Skeletal muscle lipids in Fads2 knockout versus wild-type mice (negative-mode lipidomics)

Skeletal muscle from young adult male C57BL/6J mice lacking Fads2 was compared with wild-type muscle by reversed-phase LC-MS/MS in negative ion mode. Fads2 encodes delta-6 desaturase, needed to convert dietary 18-carbon polyunsaturated fatty acids into arachidonic acid (20:4) and docosahexaenoic acid (22:6). Muscle membranes and mitochondrial cardiolipins are normally rich in these long-chain fatty acids.

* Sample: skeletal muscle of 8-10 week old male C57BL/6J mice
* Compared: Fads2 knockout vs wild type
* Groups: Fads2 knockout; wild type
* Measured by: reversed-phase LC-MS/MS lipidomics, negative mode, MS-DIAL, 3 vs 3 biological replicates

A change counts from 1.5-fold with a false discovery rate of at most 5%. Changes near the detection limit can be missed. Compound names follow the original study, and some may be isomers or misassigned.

Of 401 compounds tested, 58 were higher and 59 lower in “Fads2 knockout” than in “wild type”.

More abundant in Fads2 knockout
* PI 18:0_20:2 [4.4x, 3/3 agree]
* PE O-16:1/20:5 [3.4x, 3/3 agree]
* PE 16:1_18:2 [3.3x, 3/3 agree]
* PE 18:1_18:2 [3.2x, 3/3 agree]
* PE 18:2_18:2 [3.2x, 3/3 agree]
* PE 16:0_20:5 [3.1x, 3/3 agree]
* PI 18:0_18:2 [3x, 3/3 agree]
* PC 18:0_24:5 [3x, 3/3 agree]
* PE 24:5_22:6 [3x, 3/3 agree]
* PE 18:1_22:5 [2.9x, 3/3 agree]
* PE O-18:2/22:5 [2.8x, 3/3 agree]
* PI 18:1_22:5 [2.8x, 3/3 agree]
* PC 18:0_18:2 [2.6x, 3/3 agree]
* PC 19:0_18:2 [2.6x, 3/3 agree]
* PE O-18:3_22:5 [2.5x, 3/3 agree]
* PE 16:0_18:2 [2.4x, 3/3 agree]
* PC 18:2_18:2 [2.4x, 3/3 agree]
* PE 18:0_18:2 [2.3x, 3/3 agree]
* PE O-18:1/22:5 [2.3x, 3/3 agree]
* PE O-16:1/22:5 [2.2x, 3/3 agree]
* PI 18:1_18:2 [2.2x, 3/3 agree]
* PC 18:2_22:5 [2.1x, 3/3 agree]
* PC 16:0_18:2 [2.1x, 3/3 agree]
* PE 17:0_18:2 [2.1x, 3/3 agree]
* PE 19:0_18:2 [2x, 3/3 agree]
* CL 18:2_18:2_18:2_18:2 [2x, 3/3 agree]
* PC 14:0_18:2 [2x, 3/3 agree]
* PE 18:0_22:5 [2x, 3/3 agree]
* PI 18:0_22:5 [2x, 3/3 agree]
* PS 16:0_18:2 [1.9x, 3/3 agree]
* LPC 22:5 [1.9x, 3/3 agree]
* PE O-15:1/22:5 [1.9x, 3/3 agree]
* PE 18:1_18:1 [1.9x, 3/3 agree]
* PE 22:1_18:2 [1.9x, 3/3 agree]
* PC 18:1_18:2 [1.8x, 3/3 agree]
* PI 18:0_18:1 [1.8x, 3/3 agree]
* PC 15:0_18:2 [1.8x, 3/3 agree]
* PC 16:0_20:2 [1.8x, 3/3 agree]
* PS 18:0_18:2 [1.8x, 3/3 agree]
* PI 16:0_20:5 [1.8x, 3/3 agree]
* PE 14:0_18:2 [1.8x, 3/3 agree]
* LPE 22:5 [1.8x, 3/3 agree]
* PC 18:1_22:5 [1.8x, 3/3 agree]
* PE 16:0_22:5 [1.7x, 3/3 agree]
* LPC 18:2 [1.7x, 3/3 agree]
* PC 17:1_18:2 [1.7x, 3/3 agree]
* PE O-17:1/22:5 [1.6x, 3/3 agree]
* PS 18:0_18:1 [1.6x, 3/3 agree]
* PC 17:1_18:1 [1.6x, 3/3 agree]
* PI 17:0_22:5 [1.6x, 3/3 agree]
* PC 18:0_22:5 [1.6x, 3/3 agree]
* PE 18:0_20:2 [1.6x, 3/3 agree]
* PC 16:0_20:5 [1.5x, 3/3 agree]
* CL 16:1_18:2_18:2_22:6 [1.5x, 3/3 agree]
* PG 16:0_18:2 [1.5x, 3/3 agree]
* PC 16:2_22:6 [1.5x, 3/3 agree]
* PS 18:1_18:2 [1.5x, 3/3 agree]
* PC 14:0_16:1 [1.5x, 3/3 agree]

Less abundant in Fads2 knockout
* CL 18:2_22:6_18:2_22:6 [8.2x, 3/3 agree]
* CL 40:8_42:11 [6.9x, 3/3 agree]
* PE 20:3_22:6 [6.7x, 3/3 agree]
* PC 18:0_20:4 [3.7x, 3/3 agree]
* CL 40:8_44:12 [3.7x, 3/3 agree]
* PE 22:3_22:6 [3.7x, 3/3 agree]
* OxPC 16:0_20:4+2O [3.6x, 3/3 agree]
* LPC 20:4 [3.5x, 3/3 agree]
* FA 20:4 [3.4x, 3/3 agree]
* PC 16:0_20:4 [3.3x, 3/3 agree]
* PC 22:6_22:6 [3.3x, 3/3 agree]
* PE O-18:1/20:4 [3.2x, 3/3 agree]
* PE 22:4_22:6 [2.9x, 3/3 agree]
* PE O-16:1/20:4 [2.8x, 3/3 agree]
* PS 18:0_20:4 [2.8x, 3/3 agree]
* PC 16:0_20:3 [2.8x, 3/3 agree]
* FA 24:6 [2.7x, 3/3 agree]
* PC 17:0_20:4 [2.7x, 3/3 agree]
* FA 20:3 [2.7x, 3/3 agree]
* PE O-18:1_22:4 [2.5x, 3/3 agree]
* CL 38:4_40:8 [2.5x, 3/3 agree]
* PC 18:0_22:4 [2.5x, 3/3 agree]
* PC O-16:1/20:4 [2.4x, 3/3 agree]
* PE 22:6_24:6 [2.4x, 3/3 agree]
* PC 19:0_20:4 [2.3x, 3/3 agree]
* PG 16:0_20:4 [2.3x, 3/3 agree]
* LPE 20:4 [2.3x, 3/3 agree]
* PE 16:0_20:4 [2.3x, 3/3 agree]
* PC O-22:5/5:0 [2.2x, 3/3 agree]
* PC 18:0_20:3 [2.1x, 3/3 agree]
* PI 18:0_20:3 [2.1x, 3/3 agree]
* PE O-20:1_20:4 [2x, 3/3 agree]
* CL 38:6_40:8 [2x, 3/3 agree]
* PE 18:0_20:4 [2x, 3/3 agree]
* FA 22:4 [2x, 3/3 agree]
* CL 36:4_42:11 [1.9x, 3/3 agree]
* PC 14:0_20:4 [1.9x, 3/3 agree]
* PS 20:4_22:6 [1.9x, 3/3 agree]
* CL 40:6_40:8 [1.9x, 3/3 agree]
* CL 18:2_18:2_18:2_22:6 [1.9x, 3/3 agree]
* PS 22:6_22:6 [1.9x, 3/3 agree]
* PC 17:0_22:6 [1.8x, 3/3 agree]
* PE 16:0_18:0 [1.8x, 3/3 agree]
* CL 18:1_18:2_18:2_22:6 [1.8x, 3/3 agree]
* PG 16:0_22:6 [1.7x, 3/3 agree]
* PE 18:0_22:4 [1.7x, 3/3 agree]
* PC 19:0_22:6 [1.7x, 3/3 agree]
* PC 18:0_22:6 [1.7x, 3/3 agree]
* PE 19:0_20:4 [1.7x, 3/3 agree]
* CL 36:5_40:8 [1.7x, 3/3 agree]
* PG 18:0_22:6 [1.7x, 3/3 agree]
* PG 18:0_20:4 [1.6x, 3/3 agree]
* PC O-18:1/22:6 [1.6x, 3/3 agree]
* PE 17:0_20:4 [1.6x, 3/3 agree]
* PC 15:0_16:0 [1.5x, 3/3 agree]
* PC 16:0_16:0 [1.5x, 3/3 agree]
* PE 22:1_20:4 [1.5x, 3/3 agree]
* PG 16:0_18:0 [1.5x, 3/3 agree]
* PC 17:1_22:6 [1.5x, 3/3 agree]

Linoleate-containing phospholipids rise broadly, for example PE 16:1_18:2 and PE 18:2_18:2, as does tetralinoleoyl cardiolipin. Cardiolipins carrying 22:6 fall most sharply, and arachidonate species such as PC 18:0_20:4, LPC 20:4 and free FA 20:4 decline. Several 22:5-containing species increase, which may reflect a shift in which long-chain polyunsaturates are available.